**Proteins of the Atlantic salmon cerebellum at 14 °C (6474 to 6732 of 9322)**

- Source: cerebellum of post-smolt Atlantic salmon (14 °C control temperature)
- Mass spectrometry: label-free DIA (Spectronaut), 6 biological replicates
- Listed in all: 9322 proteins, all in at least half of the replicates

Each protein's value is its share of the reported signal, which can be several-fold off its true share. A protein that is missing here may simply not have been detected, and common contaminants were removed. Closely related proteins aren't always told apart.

| rank | gene | name | amount (ppm) | detected in |
| --- | --- | --- | --- | --- |
| 6474 | LOC106609610 | Exocyst complex component Sec8 | 8.9 | 6/6 |
| 6475 | adgrl1 | Latrophilin-1 | 8.9 | 6/6 |
| 6476 | LOC101448033 | Calpastatin | 8.9 | 6/6 |
| 6477 | LOC106578017 | Phosphofurin acidic cluster sorting protein 1-like isoform X1 | 8.9 | 6/6 |
| 6478 | LOC106603440 | Transducin beta-like protein 2 | 8.9 | 6/6 |
| 6479 | LOC106577906 | Sentrin-specific protease 3-like | 8.9 | 6/6 |
| 6480 | LOC106599036 | Mitochondrial import inner membrane translocase subunit TIM44 | 8.9 | 6/6 |
| 6481 | LOC106613573 | Calcium/calmodulin-dependent protein kinase type IV-like | 8.9 | 6/6 |
| 6482 | APOH | Beta-2-glycoprotein 1 | 8.9 | 6/6 |
| 6483 | PRS4 | 26S protease regulatory subunit 4 | 8.9 | 5/6 |
| 6484 | LOC106578059 | Semaphorin-4F-like | 8.9 | 6/6 |
| 6485 | LOC106603378 | Cohesin subunit SA | 8.9 | 6/6 |
| 6486 | LOC106575866 | Gamma-crystallin M2-like | 8.9 | 5/6 |
| 6487 | LOC100136478 | Alpha-amylase | 8.8 | 6/6 |
| 6488 | LOC106604312 | Ankyrin repeat and KH domain-containing protein 1-like | 8.8 | 6/6 |
| 6489 | LOC106592866 | Ankyrin-2-like | 8.8 | 6/6 |
| 6490 | LOC106575950 | ubiquitinyl hydrolase 1 | 8.8 | 6/6 |
| 6491 | LOC106561348 | Hypoxanthine-guanine phosphoribosyltransferase-like isoform X1 | 8.8 | 6/6 |
| 6492 | LOC106583907 | Histone acetyltransferase | 8.8 | 6/6 |
| 6493 | itih2 | Inter-alpha-trypsin inhibitor heavy chain H2 | 8.8 | 6/6 |
| 6494 | micu1 | Calcium uptake protein 1, mitochondrial isoform X1 | 8.8 | 6/6 |
| 6495 | LOC106563430 | non-specific serine/threonine protein kinase | 8.8 | 6/6 |
| 6496 | LOC106611478 | Zinc finger FYVE domain-containing protein 26 | 8.8 | 6/6 |
| 6497 | lrrfip2 | Leucine-rich repeat flightless-interacting protein 2 isoform X1 | 8.8 | 6/6 |
| 6498 | LOC106603834 | Solute carrier family 22 member 5-like isoform X1 | 8.8 | 6/6 |
| 6499 | LOC106575604 | protein-serine/threonine phosphatase | 8.8 | 6/6 |
| 6500 | mthfs | 5-formyltetrahydrofolate cyclo-ligase | 8.8 | 6/6 |
| 6501 | LOC106567699 | NADPH--cytochrome P450 reductase | 8.8 | 6/6 |
| 6502 | LOC106577303 | Formin-2-like | 8.8 | 6/6 |
| 6503 | LOC106609530 | Periodic tryptophan protein 1 homolog | 8.8 | 6/6 |
| 6504 | nid2 | Nidogen-2 isoform X1 | 8.8 | 6/6 |
| 6505 | LOC106593400 | Ryanodine receptor 2-like | 8.8 | 6/6 |
| 6506 | LOC106572869 | Heat shock 70 kDa protein-like | 8.8 | 5/6 |
| 6507 | LOC106603090 | Radial spoke head protein 6 homolog A-like | 8.8 | 3/6 |
| 6508 | LOC106569734 | BAG family molecular chaperone regulator 1 | 8.8 | 6/6 |
| 6509 | LOC106585937 | Phosphate transporter | 8.8 | 6/6 |
| 6510 | ccny | Cyclin-Y isoform X1 | 8.8 | 6/6 |
| 6511 | gfm2 | Ribosome-releasing factor 2, mitochondrial | 8.8 | 6/6 |
| 6512 | LOC106579059 | Protein ADP-ribosylarginine hydrolase-like | 8.8 | 6/6 |
| 6513 | LOC106578016 | Kinesin light chain | 8.8 | 6/6 |
| 6514 | rock2 | non-specific serine/threonine protein kinase | 8.8 | 6/6 |
| 6515 | LOC106601504 | Dual specificity mitogen-activated protein kinase kinase 4-like isoform X1 | 8.8 | 6/6 |
| 6516 | LOC106587541 | Transmembrane protein 9B-like | 8.8 | 6/6 |
| 6517 | LOC106574016 | Acyl-coenzyme A thioesterase 11-like isoform X1 | 8.8 | 6/6 |
| 6518 | LOC106572778 | Polypyrimidine tract-binding protein 3-like | 8.8 | 6/6 |
| 6519 | LOC106579308 | Calcium-binding and coiled-coil domain-containing protein 2-like | 8.8 | 6/6 |
| 6520 | LOC106594785 | IQ motif and SEC7 domain-containing protein 2-like | 8.8 | 6/6 |
| 6521 | LOC106574638 | Type I inositol 3,4-bisphosphate 4-phosphatase-like | 8.7 | 6/6 |
| 6522 | setd7 | [histone H3]-lysine(4) N-methyltransferase | 8.7 | 6/6 |
| 6523 | RB33B | Ras-related protein Rab-33B | 8.7 | 6/6 |
| 6524 | LOC106571498 | Disheveled-associated activator of morphogenesis 1-like isoform X1 | 8.7 | 6/6 |
| 6525 | TYBA | Thymosin beta | 8.7 | 6/6 |
| 6526 | LOC106583882 | 26S proteasome non-ATPase regulatory subunit 11-like isoform X1 | 8.7 | 6/6 |
| 6527 | LOC106584282 | Protein zyg-11 homolog isoform X1 | 8.7 | 6/6 |
| 6528 | dab2 | Disabled homolog 2 isoform X1 | 8.7 | 5/6 |
| 6529 | LOC106587257 | Paraplegin-like isoform X1 | 8.7 | 6/6 |
| 6530 | meis2 | Homeobox protein Meis2 isoform X1 | 8.7 | 6/6 |
| 6531 | THTPA | Thiamine-triphosphatase | 8.7 | 6/6 |
| 6532 | LOC106590114 | Sickle tail protein homolog isoform X1 | 8.7 | 6/6 |
| 6533 | mina | Bifunctional lysine-specific demethylase and histidyl-hydroxylase | 8.7 | 6/6 |
| 6534 | LOC106584569 | Acyl-coenzyme A thioesterase 3-like isoform X1 | 8.7 | 3/6 |
| 6535 | LOC106562097 | Synaptic vesicle membrane protein VAT-1 homolog-like | 8.7 | 6/6 |
| 6536 | LOC106581183 | Autophagy protein 5 | 8.7 | 5/6 |
| 6537 | LOC106573555 | Ran-binding protein 3-like isoform X1 | 8.7 | 6/6 |
| 6538 | ldhd | Probable D-lactate dehydrogenase, mitochondrial isoform X1 | 8.7 | 6/6 |
| 6539 | trip11 | Thyroid receptor-interacting protein 11 | 8.7 | 6/6 |
| 6540 | slc17a6 | Vesicular glutamate transporter 2 | 8.7 | 6/6 |
| 6541 | LOC106613117 | 26S proteasome non-ATPase regulatory subunit 2 | 8.7 | 6/6 |
| 6542 | LOC106573703 | Nuclear receptor coactivator 5-like isoform X1 | 8.7 | 6/6 |
| 6543 | LOC106578982 | Retinol-binding protein 4-B | 8.7 | 6/6 |
| 6544 | LOC106587477 | Vesicular glutamate transporter 2.1 | 8.7 | 6/6 |
| 6545 | LOC106576813 | Protein FAM45A-like | 8.7 | 6/6 |
| 6546 | LOC106593005 | SHC-transforming protein 1-like | 8.7 | 4/6 |
| 6547 | LOC106609941 | Pericentriolar material 1 protein-like isoform X1 | 8.7 | 6/6 |
| 6548 | vps13d | Vacuolar protein sorting-associated protein 13D isoform X1 | 8.7 | 6/6 |
| 6549 | LOC106609325 | 10-formyltetrahydrofolate dehydrogenase | 8.6 | 6/6 |
| 6550 | LOC106580873 | Huntingtin-interacting protein 1-like isoform X1 | 8.6 | 6/6 |
| 6551 | LOC106606482 | cAMP-dependent protein kinase type I-beta regulatory subunit-like | 8.6 | 6/6 |
| 6552 | LOC106567148 | Basement membrane-specific heparan sulfate proteoglycan core protein-like isoform X1 | 8.6 | 6/6 |
| 6553 | NEUS | Neuroserpin | 8.6 | 4/6 |
| 6554 | LOC106593800 | Serum deprivation-response protein-like | 8.6 | 6/6 |
| 6555 | LOC106589346 | Stress-activated protein kinase JNK | 8.6 | 6/6 |
| 6556 | LOC106610487 | Protein TANC2-like isoform X1 | 8.6 | 6/6 |
| 6557 | LOC106599662 | Vacuolar protein sorting-associated protein 4B isoform X1 | 8.6 | 6/6 |
| 6558 | LOC106605918 | Zinc finger protein 318-like | 8.6 | 6/6 |
| 6559 | LGMN | Legumain | 8.6 | 6/6 |
| 6560 | LOC106607635 | Serine/threonine-protein phosphatase 4 regulatory subunit 3-like isoform X1 | 8.6 | 6/6 |
| 6561 | LOC106569886 | Chromatin target of PRMT1 protein-like | 8.6 | 6/6 |
| 6562 | LOC106613682 | Epidermal growth factor receptor substrate 15-like 1 isoform X1 | 8.6 | 6/6 |
| 6563 | LOC106610781 | Kelch repeat and BTB domain-containing protein 11-like | 8.6 | 6/6 |
| 6564 | cutc | Copper homeostasis protein cutC homolog | 8.6 | 6/6 |
| 6565 | LOC106585853 | Ataxin-2-like isoform X1 | 8.6 | 6/6 |
| 6566 | LOC106609052 | Diacylglycerol kinase | 8.6 | 6/6 |
| 6567 | LOC106594871 | ATP-binding cassette sub-family B member 7, mitochondrial-like | 8.6 | 6/6 |
| 6568 | LOC106582109 | Protein dopey-2-like | 8.6 | 6/6 |
| 6569 | LOC106601187 | Protein NLRC3-like | 8.6 | 6/6 |
| 6570 | LOC106592565 | Voltage-dependent P/Q-type calcium channel subunit alpha-1A-like | 8.6 | 6/6 |
| 6571 | LOC106586619 | F-box-like/WD repeat-containing protein TBL1X | 8.6 | 6/6 |
| 6572 | pbx3 | Pre-B-cell leukemia transcription factor 3 isoform X1 | 8.6 | 6/6 |
| 6573 | LOC106580138 | Ras GTPase-activating protein 1-like isoform X1 | 8.6 | 6/6 |
| 6574 | LOC106581700 | Inactive dipeptidyl peptidase 10-like isoform X1 | 8.6 | 6/6 |
| 6575 | LOC106563118 | Calcium/calmodulin-dependent protein kinase kinase 2-like isoform X1 | 8.6 | 6/6 |
| 6576 | dlgap3 | Disks large-associated protein 3 | 8.6 | 6/6 |
| 6577 | ptcd3 | pentatricopeptide repeat domain-containing protein 3, mitochondrial | 8.6 | 6/6 |
| 6578 | LOC106581882 | U8 snoRNA-decapping enzyme-like isoform X1 | 8.6 | 6/6 |
| 6579 | LOC106571163 | Glutamate receptor | 8.6 | 6/6 |
| 6580 | LOC106611719 | Ensconsin-like isoform X1 | 8.6 | 6/6 |
| 6581 | LOC106582750 | RNA-binding protein 5-B-like isoform X1 | 8.6 | 6/6 |
| 6582 | LOC106581407 | Ragulator complex protein LAMTOR1 | 8.6 | 6/6 |
| 6583 | LOC106612324 | Gap junction protein | 8.6 | 5/6 |
| 6584 | LOC106562426 | Hyaluronan and proteoglycan link protein 3-like isoform X1 | 8.6 | 6/6 |
| 6585 | pdia5 | Protein disulfide-isomerase A5 isoform X1 | 8.5 | 6/6 |
| 6586 | LOC106570380 | Succinate dehydrogenase [ubiquinone] flavoprotein subunit, mitochondrial | 8.5 | 6/6 |
| 6587 | LOC106569607 | Epidermal growth factor receptor substrate 15-like 1 isoform X1 | 8.5 | 6/6 |
| 6588 | LOC106573174 | F-actin monooxygenase | 8.5 | 6/6 |
| 6589 | LOC106571865 | Membrane-associated guanylate kinase, WW and PDZ domain-containing protein 1-like isoform X1 | 8.5 | 6/6 |
| 6590 | LOC106570032 | Palmitoyl-protein thioesterase 1-like | 8.5 | 5/6 |
| 6591 | LOC106579585 | Clavesin-1-like | 8.5 | 6/6 |
| 6592 | asap1 | arf-GAP with SH3 domain, ANK repeat and PH domain-containing protein 1 | 8.5 | 6/6 |
| 6593 | LOC106574310 | Intersectin-1-like isoform X1 | 8.5 | 6/6 |
| 6594 | MAPK2 | non-specific serine/threonine protein kinase | 8.5 | 6/6 |
| 6595 | NUDC1 | NudC domain-containing protein 1 | 8.5 | 6/6 |
| 6596 | LOC106574246 | Alsin-like isoform X1 | 8.5 | 6/6 |
| 6597 | LOC106600586 | Microtubule-associated protein 6 homolog isoform X1 | 8.5 | 6/6 |
| 6598 | LOC106583020 | protein-tyrosine-phosphatase | 8.5 | 6/6 |
| 6599 | LOC106582563 | Beta-galactosidase | 8.5 | 6/6 |
| 6600 | LOC106609556 | Serine/threonine-protein phosphatase CPPED1 | 8.5 | 6/6 |
| 6601 | LOC106588778 | Organic cation transporter protein-like | 8.5 | 3/6 |
| 6602 | LOC106593873 | Ryanodine receptor 2-like | 8.5 | 6/6 |
| 6603 | trabd | TraB domain-containing protein isoform X1 | 8.5 | 6/6 |
| 6604 | timm10b | Mitochondrial import inner membrane translocase subunit Tim10 B | 8.5 | 6/6 |
| 6605 | LOC106585272 | Membrane-associated phosphatidylinositol transfer protein 2-like isoform X1 | 8.5 | 6/6 |
| 6606 | LOC106605968 | Maestro heat-like repeat-containing protein family member 1 | 8.5 | 6/6 |
| 6607 | ngly1 | Peptide-N(4)-(N-acetyl-beta-glucosaminyl)asparagine amidase | 8.5 | 6/6 |
| 6608 | LOC106561615 | SH3 and multiple ankyrin repeat domains protein 2-like isoform X1 | 8.5 | 6/6 |
| 6609 | trim67 | Tripartite motif-containing protein 67 | 8.5 | 6/6 |
| 6610 | LOC106564143 | Ankyrin repeat and LEM domain-containing protein 2-like | 8.5 | 6/6 |
| 6611 | LOC106585218 | Calmodulin-regulated spectrin-associated protein 1-B-like isoform X1 | 8.5 | 6/6 |
| 6612 | AMBP | Protein AMBP | 8.5 | 6/6 |
| 6613 | LOC106573669 | Beta-2-syntrophin-like | 8.5 | 6/6 |
| 6614 | LOC106611664 | Polyribonucleotide 5'-hydroxyl-kinase Clp1 | 8.5 | 6/6 |
| 6615 | qtrtd1 | Queuine tRNA-ribosyltransferase accessory subunit 2 | 8.5 | 6/6 |
| 6616 | LOC106581150 | Rho GTPase-activating protein 32-like isoform X1 | 8.5 | 6/6 |
| 6617 | LOC106581537 | 1,4-alpha-glucan-branching enzyme-like | 8.5 | 6/6 |
| 6618 | LOC106564333 | Neuronal pentraxin receptor-like | 8.5 | 6/6 |
| 6619 | CHUR | Protein Churchill | 8.5 | 6/6 |
| 6620 | LOC106603264 | Roundabout homolog 1-like isoform X1 | 8.5 | 6/6 |
| 6621 | LOC106589650 | PHD finger protein 10 | 8.5 | 6/6 |
| 6622 | elfn1 | Protein ELFN1 | 8.5 | 6/6 |
| 6623 | LOC106581411 | putative N-acetylated-alpha-linked acidic dipeptidase | 8.4 | 6/6 |
| 6624 | LOC106601094 | Protein shisa-9B-like isoform X1 | 8.4 | 6/6 |
| 6625 | LOC106586451 | Neuroblast differentiation-associated protein AHNAK-like | 8.4 | 6/6 |
| 6626 | LOC106566522 | Potassium voltage-gated channel subfamily D member 3-like | 8.4 | 6/6 |
| 6627 | LOC106580090 | tubulin-glutamate carboxypeptidase | 8.4 | 6/6 |
| 6628 | T2EA | General transcription factor IIE subunit 1 | 8.4 | 5/6 |
| 6629 | LOC106569128 | DNA replication licensing factor MCM4 | 8.4 | 6/6 |
| 6630 | LOC106569193 | Rho GTPase-activating protein 21-like isoform X1 | 8.4 | 6/6 |
| 6631 | LOC106585805 | Drebrin-like protein B | 8.4 | 6/6 |
| 6632 | LOC106595300 | Sorting nexin-4-like isoform X1 | 8.4 | 5/6 |
| 6633 | RBP10 | Ran-binding protein 10 | 8.4 | 6/6 |
| 6634 | HCE1 | Metalloendopeptidase | 8.4 | 6/6 |
| 6635 | LOC106568736 | Formin-binding protein 1-like isoform X1 | 8.4 | 6/6 |
| 6636 | LOC106560835 | Transcriptional repressor CTCF-like isoform X1 | 8.4 | 6/6 |
| 6637 | LOC106576448 | T-complex protein 11-like protein 2 isoform X1 | 8.4 | 6/6 |
| 6638 | COG6 | Conserved oligomeric Golgi complex subunit 6 | 8.4 | 6/6 |
| 6639 | LOC106578649 | HEAT repeat-containing protein 5B-like | 8.4 | 6/6 |
| 6640 | washc3 | WASH complex subunit 3 | 8.4 | 6/6 |
| 6641 | adap1 | Arf-GAP with dual PH domain-containing protein 1 isoform X1 | 8.4 | 6/6 |
| 6642 | kiaa1033 | WASH complex subunit 7 isoform X1 | 8.4 | 6/6 |
| 6643 | LOC106566283 | Cellular nucleic acid-binding protein-like | 8.4 | 6/6 |
| 6644 | nr2c2 | Nuclear receptor subfamily 2 group C member 2 isoform X1 | 8.4 | 5/6 |
| 6645 | LOC106611523 | Chloride intracellular channel protein | 8.4 | 4/6 |
| 6646 | vipas39 | Spermatogenesis-defective protein 39 homolog | 8.4 | 6/6 |
| 6647 | LOC106588690 | Triple functional domain protein-like isoform X1 | 8.4 | 6/6 |
| 6648 | LOC106562546 | DmX-like protein 2 | 8.4 | 6/6 |
| 6649 | LOC106562987 | ABC transporter G family member 20-like isoform X1 | 8.4 | 6/6 |
| 6650 | LOC106560994 | Protein MON2 homolog | 8.4 | 6/6 |
| 6651 | LOC106587102 | Protein kinase C and casein kinase II substrate protein 3-like isoform X1 | 8.4 | 6/6 |
| 6652 | LOC106572161 | Kazrin-like isoform X1 | 8.4 | 6/6 |
| 6653 | LOC106611119 | Fermitin family homolog 2-like isoform X1 | 8.4 | 6/6 |
| 6654 | kiaa1191 | Putative monooxygenase p33MONOX | 8.4 | 6/6 |
| 6655 | LOC106584119 | WD repeat-containing protein 26-like isoform X1 | 8.4 | 6/6 |
| 6656 | pfas | phosphoribosylformylglycinamidine synthase | 8.4 | 6/6 |
| 6657 | cc032 | CC032 protein isoform X1 | 8.4 | 6/6 |
| 6658 | LOC106560707 | carnitine O-palmitoyltransferase | 8.4 | 6/6 |
| 6659 | ankfy1 | Rabankyrin-5 isoform X1 | 8.4 | 6/6 |
| 6660 | LOC106573836 | Kinesin-like protein | 8.4 | 6/6 |
| 6661 | LOC106573038 | cAMP-dependent protein kinase type II-beta regulatory subunit-like isoform X1 | 8.4 | 6/6 |
| 6662 | hacl1 | 2-hydroxyacyl-CoA lyase 1 | 8.3 | 6/6 |
| 6663 | RGP1 | Ran GTPase-activating protein 1 | 8.3 | 6/6 |
| 6664 | LOC106598624 | Galectin | 8.3 | 6/6 |
| 6665 | LOC106563847 | Sister chromatid cohesion protein PDS5 homolog B-like | 8.3 | 6/6 |
| 6666 | LOC106568497 | Probable E3 ubiquitin-protein ligase HERC1 | 8.3 | 6/6 |
| 6667 | LOC106578272 | SH3 and multiple ankyrin repeat domains protein 1-like | 8.3 | 6/6 |
| 6668 | LOC106572219 | Coiled-coil domain-containing protein 22 | 8.3 | 6/6 |
| 6669 | NPC2 | NPC intracellular cholesterol transporter 2 | 8.3 | 6/6 |
| 6670 | LOC106565629 | Cyclin-dependent kinase 18-like isoform X1 | 8.3 | 6/6 |
| 6671 | baiap3 | BAI1-associated protein 3 | 8.3 | 6/6 |
| 6672 | LOC106611843 | Protocadherin alpha-C2-like | 8.3 | 6/6 |
| 6673 | LOC106605491 | Activating signal cointegrator 1 complex subunit 3-like | 8.3 | 6/6 |
| 6674 | LOC106571556 | 1-phosphatidylinositol 4,5-bisphosphate phosphodiesterase | 8.3 | 6/6 |
| 6675 | LOC106601329 | non-specific serine/threonine protein kinase | 8.3 | 6/6 |
| 6676 | TMED7 | Transmembrane emp24 domain-containing protein 7 | 8.3 | 6/6 |
| 6677 | LOC106596168 | Ras-related protein Rab-11A-like | 8.3 | 6/6 |
| 6678 | LOC106603075 | Palmitoyltransferase | 8.3 | 6/6 |
| 6679 | LOC106609224 | Non-muscle caldesmon-like isoform X1 | 8.3 | 6/6 |
| 6680 | LOC106590025 | Integrin beta | 8.3 | 6/6 |
| 6681 | LOC106561286 | non-specific serine/threonine protein kinase | 8.3 | 6/6 |
| 6682 | CALB2 | Calretinin | 8.3 | 6/6 |
| 6683 | LOC106590445 | Wiskott-Aldrich syndrome protein family member | 8.3 | 6/6 |
| 6684 | PHP14 | 14 kDa phosphohistidine phosphatase | 8.3 | 6/6 |
| 6685 | cd200 | OX-2 membrane glycoprotein | 8.3 | 4/6 |
| 6686 | CD027 | C4orf27 homolog | 8.3 | 6/6 |
| 6687 | LOC100194728 | RNA helicase | 8.3 | 6/6 |
| 6688 | LOC106612067 | MORC family CW-type zinc finger protein 3-like isoform X1 | 8.3 | 6/6 |
| 6689 | LOC106588402 | Major histocompatibility complex class I-related gene protein-like | 8.3 | 6/6 |
| 6690 | tau | Microtubule-associated protein | 8.3 | 6/6 |
| 6691 | CD68 | Macrosialin | 8.3 | 6/6 |
| 6692 | LOC106589783 | KH domain-containing, RNA-binding, signal transduction-associated protein 2-like isoform X1 | 8.3 | 5/6 |
| 6693 | LOC100286610 | Eukaryotic translation initiation factor 3 subunit C | 8.3 | 6/6 |
| 6694 | IVD | Isovaleryl-CoA dehydrogenase, mitochondrial | 8.3 | 6/6 |
| 6695 | CJ033 | Probable oxidoreductase C10orf33 | 8.3 | 6/6 |
| 6696 | LOC106572912 | Laminin subunit alpha-5-like | 8.3 | 4/6 |
| 6697 | PRP19 | Pre-mRNA-processing factor 19 | 8.2 | 6/6 |
| 6698 | zcchc8 | Zinc finger CCHC domain-containing protein 8 | 8.2 | 5/6 |
| 6699 | LOC106601610 | RING finger protein 113A-like | 8.2 | 6/6 |
| 6700 | LOC106611868 | poly(A)-specific ribonuclease | 8.2 | 6/6 |
| 6701 | gripap1 | GRIP1-associated protein 1 isoform X1 | 8.2 | 6/6 |
| 6702 | LOC106588176 | Protein S100 | 8.2 | 4/6 |
| 6703 | LOC106599122 | Uncharacterized protein si:ch211-153l6.6 isoform X1 | 8.2 | 6/6 |
| 6704 | prrc2c | Protein PRRC2C isoform X1 | 8.2 | 6/6 |
| 6705 | LOC100380869 | ATPase family AAA domain-containing protein 2 isoform X1 | 8.2 | 6/6 |
| 6706 | LOC106571063 | Zinc finger FYVE domain-containing protein 1-like isoform X1 | 8.2 | 6/6 |
| 6707 | LOC106576290 | UPF0577 protein KIAA1324-like isoform X1 | 8.2 | 6/6 |
| 6708 | svop | Synaptic vesicle 2-related protein isoform X1 | 8.2 | 6/6 |
| 6709 | TRM1 | tRNA (guanine(26)-N(2))-dimethyltransferase | 8.2 | 6/6 |
| 6710 | LOC106562229 | Tumor necrosis factor receptor type 1-associated DEATH domain protein | 8.2 | 6/6 |
| 6711 | LOC106603829 | Long-chain-fatty-acid--CoA ligase | 8.2 | 6/6 |
| 6712 | ATP23 | Mitochondrial inner membrane protease ATP23 | 8.2 | 6/6 |
| 6713 | LOC106567584 | Calpain-5-like | 8.2 | 6/6 |
| 6714 | LOC106567250 | 5'-nucleotidase domain-containing protein 2-like | 8.2 | 6/6 |
| 6715 | LOC106572864 | Synaptophysin-like protein 2 | 8.2 | 6/6 |
| 6716 | LOC106585693 | Ubiquitin-associated protein 2-like isoform X7 | 8.2 | 6/6 |
| 6717 | LOC106571850 | Dedicator of cytokinesis protein 3-like | 8.2 | 6/6 |
| 6718 | LOC106595381 | Lysosomal alpha-glucosidase-like isoform X1 | 8.2 | 6/6 |
| 6719 | LOC106610766 | Phosphatase and actin regulator | 8.2 | 3/6 |
| 6720 | LOC106587560 | La-related protein 6-like | 8.2 | 6/6 |
| 6721 | LOC106589016 | MAP7 domain-containing protein 1-like isoform X1 | 8.2 | 6/6 |
| 6722 | LOC106584349 | Glypican-1-like | 8.2 | 6/6 |
| 6723 | LOC106562058 | Mitotic spindle-associated MMXD complex subunit MIP18-like | 8.2 | 6/6 |
| 6724 | LOC106580817 | non-specific serine/threonine protein kinase | 8.2 | 6/6 |
| 6725 | LOC106565304 | Protein CBFA2T2-like | 8.2 | 6/6 |
| 6726 | LOC106581101 | RNA-binding protein 7-like | 8.2 | 6/6 |
| 6727 | LOC106561908 | SH3 and multiple ankyrin repeat domains protein 2-like | 8.2 | 6/6 |
| 6728 | LOC106575999 | Protein phosphatase 1H-like | 8.2 | 6/6 |
| 6729 | LOC106563756 | Putative monooxygenase p33MONOX | 8.2 | 6/6 |
| 6730 | LOC106578995 | MMS19 nucleotide excision repair protein | 8.2 | 6/6 |
| 6731 | LOC106568695 | Probable G-protein coupled receptor 158 | 8.2 | 6/6 |
| 6732 | dnajc2 | DnaJ homolog subfamily C member 2 | 8.2 | 6/6 |